# Escherichia coli ytfJ, Uncharacterized protein YtfJ

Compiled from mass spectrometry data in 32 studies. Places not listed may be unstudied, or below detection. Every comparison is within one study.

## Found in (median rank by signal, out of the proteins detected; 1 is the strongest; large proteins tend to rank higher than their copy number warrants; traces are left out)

- biofilm: no. 620 of 2100 (2 studies, 610 to 640)
- cultured cells: no. 870 of 1900 (26 studies, middle half 680 to 1000)
- cultured cells (Escherichia coli with Piromyces finnis): no. 1000 of 1600 (1 study)
- cultured cells (Escherichia coli with Escherichia phage hildybeyeler): no. 1300 of 2400 (1 study)
- cultured cells (Escherichia coli with Escherichia virus T7): no. 1400 of 2700 (1 study)

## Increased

- Escherichia coli BW25113 cultures carrying the pMW118 vector; ssrA deletion vs wild type, both with pMW118 vector: 1.5-fold (n=3)
- Escherichia coli MG1655 cultures; ssrA deletion vs wild type, mid-log in LB: 1.8-fold (n=3)
- engineered formatotrophic Escherichia coli K4 strains carrying the mevalonate pathway plasmid; evolved K4Me1 vs K4e parental strain, during mevalonate production: 6.2-fold (n=4)
- engineered formatotrophic Escherichia coli K4 strains; K4M* strain vs K4e parental strain: 2.3-fold (n=3)
- engineered formatotrophic Escherichia coli K4 strains; evolved K4Me1 vs K4e parental strain: 3.4-fold (n=3)
- engineered formatotrophic Escherichia coli K4 strains; evolved K4Me2 vs K4e parental strain: 3.3-fold (n=3)
- Escherichia coli cells grown in M9 minimal medium; glucose plus casamino acids vs glucose only, strain LY177: quantified only in LY177 CAA (n=3)

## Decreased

- Escherichia coli K12 cells recovered from titanium discs after 24 h; nanopillar surface NW-850-5 vs smooth titanium control surface: 1.5-fold (n=3)
- uropathogenic Escherichia coli CFT073 cells grown in MOPS glucose minimal medium; fur ryhB double deletion vs wild type, anaerobic growth: 7.1-fold (n=3)
- uropathogenic Escherichia coli CFT073 cells grown in MOPS glucose minimal medium; aerobic vs anaerobic growth, wild type: 3.7-fold (n=3)
- Escherichia coli K-12 cells growing in LB; 90 min outgrowth vs stationary phase (0 min): 2.9-fold (n=2)
- Escherichia coli ATCC 25922 grown to early stationary phase in Mueller-Hinton broth; nitroxoline-resistant mutant M1 vs wild type: 2.2-fold (n=4)
- Escherichia coli ATCC 25922 grown to early stationary phase in Mueller-Hinton broth; nitroxoline-resistant mutant M7 vs wild type: 2-fold (n=4)
- Escherichia coli ATCC 25922 grown to early stationary phase in Mueller-Hinton broth; nitroxoline-resistant mutant M10 vs wild type: 1.5-fold (n=4)
- Escherichia coli K-12 MG1655 cultures; lon E240K suppressor vs rnpA49 parent, both at 30 C: 1.7-fold (n=2)
- Escherichia coli K-12 MG1655 cultures; lon E240K suppressor vs rnpA49 parent, both at 40 C: 1.8-fold (n=2)
- Escherichia coli ATCC 25922 cells grown in LB to early stationary phase; corramycin (0.125x MIC) vs DMSO: 1.6-fold (n=4)
- Escherichia coli BLR(DE3) cells grown in Luria Bertani broth; stationary phase (22 h) vs exponential phase (3 h): 2.4-fold (n=5)